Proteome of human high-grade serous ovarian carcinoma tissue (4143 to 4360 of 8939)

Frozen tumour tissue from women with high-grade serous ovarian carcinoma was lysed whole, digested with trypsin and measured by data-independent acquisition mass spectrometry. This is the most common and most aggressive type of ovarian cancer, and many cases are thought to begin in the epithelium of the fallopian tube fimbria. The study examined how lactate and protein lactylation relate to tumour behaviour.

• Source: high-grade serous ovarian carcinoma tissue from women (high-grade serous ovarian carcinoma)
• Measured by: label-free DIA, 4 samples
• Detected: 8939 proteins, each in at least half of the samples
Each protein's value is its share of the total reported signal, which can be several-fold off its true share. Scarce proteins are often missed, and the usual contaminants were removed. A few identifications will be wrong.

MTA1 [Q13330]: 21 ppm; DNM1 [Q05193]: 21 ppm; MICU1 [Q9BPX6]: 21 ppm; DDR1 [Q08345]: 21 ppm; GPC3 [P51654]: 21 ppm, found in 3 of 4; MAP7 [Q14244]: 21 ppm; TFB2M [Q9H5Q4]: 21 ppm; PCTP [Q9UKL6]: 21 ppm; ANO10 [Q9NW15]: 21 ppm; RNF20 [Q5VTR2]: 21 ppm; TK1 [P04183]: 21 ppm; DIPK2A [Q8NDZ4]: 21 ppm; FSTL1 [Q12841]: 21 ppm; CPB2 [Q96IY4]: 21 ppm; COL15A1 [P39059]: 21 ppm; RBM15 [Q96T37]: 21 ppm; COMMD8 [Q9NX08]: 21 ppm; EXOSC1 [Q9Y3B2]: 21 ppm; DYNLT3 [P51808]: 21 ppm; HEATR3 [Q7Z4Q2]: 21 ppm; CERT1 [Q9Y5P4]: 21 ppm; MEA1 [Q16626]: 21 ppm; MAN1B1 [Q9UKM7]: 21 ppm; GTF2F2 [P13984]: 21 ppm; AGPAT5 [Q9NUQ2]: 21 ppm; RWDD1 [Q9H446]: 21 ppm; MSRA [Q9UJ68]: 21 ppm; EXOSC8 [Q96B26]: 21 ppm; DNAH9 [Q9NYC9]: 21 ppm; PLCG1 [P19174]: 21 ppm.
SAA2 [P0DJI9]: 21 ppm; CMTM6 [Q9NX76]: 21 ppm; PBX2 [P40425]: 21 ppm; MBD2 [Q9UBB5]: 21 ppm; RPRD1A [Q96P16]: 21 ppm; SMAP1 [Q8IYB5]: 21 ppm; NAXD [Q8IW45]: 21 ppm; MPZ [P25189]: 21 ppm, found in 3 of 4; SLC37A4 [O43826]: 21 ppm; PPIL4 [Q8WUA2]: 21 ppm; TBC1D10B [Q4KMP7]: 21 ppm; PFKFB2 [O60825]: 21 ppm; HEXIM1 [O94992]: 21 ppm; GIMAP1 [Q8WWP7]: 21 ppm; CCDC134 [Q9H6E4]: 21 ppm; ATXN7L3B [Q96GX2]: 21 ppm; INTS10 [Q9NVR2]: 21 ppm; STAG1 [Q8WVM7]: 21 ppm; NEU1 [Q99519]: 21 ppm; AARSD1 [Q9BTE6]: 21 ppm; RETREG2 [Q8NC44]: 21 ppm; ADAM9 [Q13443]: 21 ppm; SCLY [Q96I15]: 21 ppm; KIF13A [Q9H1H9]: 21 ppm; IKBKG [Q9Y6K9]: 21 ppm; GNL2 [Q13823]: 21 ppm; DENND10 [Q8TCE6]: 21 ppm; SGSH [P51688]: 21 ppm; CAAP1 [Q9H8G2]: 21 ppm; ZZEF1 [O43149]: 21 ppm.
INTS14 [Q96SY0]: 21 ppm; CMC2 [Q9NRP2]: 21 ppm; RIF1 [Q5UIP0]: 21 ppm; ENOSF1 [Q7L5Y1]: 21 ppm; XAB2 [Q9HCS7]: 21 ppm; TIMM23 [O14925]: 21 ppm; ZNF706 [Q9Y5V0]: 21 ppm; MPV17 [P39210]: 21 ppm; IFI44L [Q53G44]: 21 ppm; FYCO1 [Q9BQS8]: 21 ppm; POLR1B [Q9H9Y6]: 21 ppm; POFUT2 [Q9Y2G5]: 21 ppm; PTEN [P60484]: 21 ppm; TSPAN9 [O75954]: 21 ppm; PTTG1IP [P53801]: 21 ppm; MYO9B [Q13459]: 21 ppm; PIAS1 [O75925]: 21 ppm; XRN1 [Q8IZH2]: 21 ppm; RNF181 [Q9P0P0]: 21 ppm; NUDT4 [Q9NZJ9]: 21 ppm; ITGB3 [P05106]: 21 ppm; DPP4 [P27487]: 21 ppm; FECH [P22830]: 21 ppm; EARS2 [Q5JPH6]: 21 ppm; MRPL18 [Q9H0U6]: 21 ppm; RING1 [Q06587]: 21 ppm; DNAJB6 [O75190]: 20 ppm; FCGR2A [P12318]: 20 ppm; MAP7D1 [Q3KQU3]: 20 ppm; CASP8 [Q14790]: 20 ppm.
MCAT [Q8IVS2]: 20 ppm; OCRL [Q01968]: 20 ppm; SCARF2 [Q96GP6]: 20 ppm; YTHDC1 [Q96MU7]: 20 ppm; UBE2A [P49459]: 20 ppm; WWC1 [Q8IX03]: 20 ppm; TXNIP [Q9H3M7]: 20 ppm; UBE2G1 [P62253]: 20 ppm; EXOSC2 [Q13868]: 20 ppm; MRPL48 [Q96GC5]: 20 ppm; MVD [P53602]: 20 ppm; SIGMAR1 [Q99720]: 20 ppm; LCN2 [P80188]: 20 ppm; CIAO2A [Q9H5X1]: 20 ppm; FHIT [P49789]: 20 ppm; CISD3 [P0C7P0]: 20 ppm; ALG9 [Q9H6U8]: 20 ppm; PLEKHF2 [Q9H8W4]: 20 ppm; SDHAF4 [Q5VUM1]: 20 ppm; MLF2 [Q15773]: 20 ppm; PHKG2 [P15735]: 20 ppm; TRIQK [Q629K1]: 20 ppm; CUL4A [Q13619]: 20 ppm; ELAC2 [Q9BQ52]: 20 ppm; MRPS9 [P82933]: 20 ppm; SERF2 [P84101]: 20 ppm; TRAPPC5 [Q8IUR0]: 20 ppm; DIAPH2 [O60879]: 20 ppm; MAP3K20 [Q9NYL2]: 20 ppm; MRPS30 [Q9NP92]: 20 ppm.
ALKBH5 [Q6P6C2]: 20 ppm; USP47 [Q96K76]: 20 ppm; HLA-F [P30511]: 20 ppm; ZC3H4 [Q9UPT8]: 20 ppm; STK39 [Q9UEW8]: 20 ppm; TDP2 [O95551]: 20 ppm; RRP1B [Q14684]: 20 ppm; GTF3C3 [Q9Y5Q9]: 20 ppm; KIRREL1 [Q96J84]: 20 ppm; METTL13 [Q8N6R0]: 20 ppm; PRSS8 [Q16651]: 20 ppm; VAV1 [P15498]: 20 ppm; CSTF2T [Q9H0L4]: 20 ppm; SCYL2 [Q6P3W7]: 20 ppm; RCOR3 [Q9P2K3]: 20 ppm; IGHD [P01880]: 20 ppm, found in 3 of 4; LYRM2 [Q9NU23]: 20 ppm; DGUOK [Q16854]: 20 ppm; PECAM1 [P16284]: 20 ppm; GGCX [P38435]: 20 ppm; CSPG4 [Q6UVK1]: 20 ppm; TOMM40L [Q969M1]: 20 ppm; ARMCX2 [Q7L311]: 20 ppm; BAZ1B [Q9UIG0]: 20 ppm; MRPL27 [Q9P0M9]: 20 ppm; FPR3 [P25089]: 20 ppm, found in 3 of 4; ZNF622 [Q969S3]: 20 ppm; RNF126 [Q9BV68]: 20 ppm; SLC39A14 [Q15043]: 20 ppm; ADGRG1 [Q9Y653]: 20 ppm.
CENPF [P49454]: 20 ppm; BAG3 [O95817]: 20 ppm; OAS1 [P00973]: 20 ppm; RASA1 [P20936]: 20 ppm; PGGT1B [P53609]: 20 ppm; NR2C2AP [Q86WQ0]: 20 ppm; CDC16 [Q13042]: 20 ppm; NHERF2 [Q15599]: 20 ppm; NEMF [O60524]: 20 ppm; CAPS2 [Q9BXY5]: 20 ppm, found in 3 of 4; PIK3R4 [Q99570]: 20 ppm; GLA [P06280]: 20 ppm; ARHGAP45 [Q92619]: 20 ppm; F8A1 [P23610]: 20 ppm; NGLY1 [Q96IV0]: 20 ppm; SMC2 [O95347]: 20 ppm; CDK5 [Q00535]: 20 ppm; SEC11C [Q9BY50]: 20 ppm; ATG101 [Q9BSB4]: 20 ppm; ARFGEF1 [Q9Y6D6]: 20 ppm; EXOSC9 [Q06265]: 20 ppm; LYRM4 [Q9HD34]: 20 ppm; PRKAR1B [P31321]: 20 ppm; DAB2 [P98082]: 20 ppm; THOC7 [Q6I9Y2]: 20 ppm; NUDCD3 [Q8IVD9]: 20 ppm; CLCN6 [P51797]: 20 ppm; ACYP2 [P14621]: 20 ppm; MPP7 [Q5T2T1]: 20 ppm; TRIP13 [Q15645]: 20 ppm.
SMAP2 [Q8WU79]: 20 ppm; DST [Q03001]: 20 ppm; MT-CO3 [P00414]: 20 ppm; WRNIP1 [Q96S55]: 20 ppm; THOC5 [Q13769]: 19 ppm; TFCP2 [Q12800]: 19 ppm; RRP9 [O43818]: 19 ppm; YIF1B [Q5BJH7]: 19 ppm; AIF1L [Q9BQI0]: 19 ppm; NKIRAS2 [Q9NYR9]: 19 ppm; KCTD1 [Q719H9]: 19 ppm; MRTFB [Q9ULH7]: 19 ppm; REPS1 [Q96D71]: 19 ppm; HEATR5A [Q86XA9]: 19 ppm; FAS [P25445]: 19 ppm; ANTXR2 [P58335]: 19 ppm; KIF13B [Q9NQT8]: 19 ppm; TOX4 [O94842]: 19 ppm; UBR1 [Q8IWV7]: 19 ppm; SETD3 [Q86TU7]: 19 ppm; GJA1 [P17302]: 19 ppm; TMEM68 [Q96MH6]: 19 ppm; CNOT7 [Q9UIV1]: 19 ppm; LEO1 [Q8WVC0]: 19 ppm; DEGS1 [O15121]: 19 ppm; GPN1 [Q9HCN4]: 19 ppm; XPO4 [Q9C0E2]: 19 ppm; MORF4L2 [Q15014]: 19 ppm; ABCC4 [O15439]: 19 ppm; TERF2IP [Q9NYB0]: 19 ppm.
VANGL1 [Q8TAA9]: 19 ppm; SLC35F6 [Q8N357]: 19 ppm; CHLSN [Q9BRJ6]: 19 ppm; SLC7A1 [P30825]: 19 ppm, found in 3 of 4; ALG1 [Q9BT22]: 19 ppm; SAP130 [Q9H0E3]: 19 ppm; RSRC2 [Q7L4I2]: 19 ppm; AKT2 [P31751]: 19 ppm.